## Os08g0273300 (Os08g0273300 protein), Oryza sativa [A3BRE9]

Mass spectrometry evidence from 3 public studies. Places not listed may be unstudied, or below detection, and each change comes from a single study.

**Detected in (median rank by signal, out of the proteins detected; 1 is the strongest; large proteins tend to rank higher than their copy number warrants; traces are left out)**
- seed; #150 of 6000 (1 study)
- cultured cells; #450 of 1900 (1 study)
- leaf; #2600 of 7700 (2 studies, 1500 to 3700)

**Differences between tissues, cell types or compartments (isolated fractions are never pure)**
- seed vs leaf, in Oryza sativa: 17× higher (n=3)